Chaetomium thermophilum CTHT_0066360 Glutathione S-transferase-like protein

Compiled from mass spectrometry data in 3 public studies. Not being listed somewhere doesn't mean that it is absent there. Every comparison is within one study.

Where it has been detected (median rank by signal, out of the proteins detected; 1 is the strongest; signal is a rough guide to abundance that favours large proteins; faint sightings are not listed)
- mycelium | no. 630 of 3700 (1 study)
- cultured cells | no. 2500 of 5000 (1 study)

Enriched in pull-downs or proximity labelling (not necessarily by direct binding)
- anti-FLAG pull-downs from Chaetomium thermophilum membranes | SND3-TwinStrep/CCDC47-FLAG pull-down vs wild-type control pull-down | 2.5x (n=4)
- ribosome-pellet fraction of anti-FLAG pull-downs from Chaetomium thermophilum membranes | SND3-TwinStrep/CCDC47-FLAG pull-down vs wild-type control pull-down, both in the ribosome-pellet fraction | 3x (n=4)